spt-6 (Transcription elongation factor spt-6), Neurospora crassa [Q8NIV6]

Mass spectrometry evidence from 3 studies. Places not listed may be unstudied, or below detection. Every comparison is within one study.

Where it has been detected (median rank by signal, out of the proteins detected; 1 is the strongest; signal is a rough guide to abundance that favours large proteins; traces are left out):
- conidia	no. 300 of 3600 (1 study)
- mycelium	no. 410 of 3600 (1 study)
- cultured cells	no. 700 of 3200 (2 studies, 490 to 910)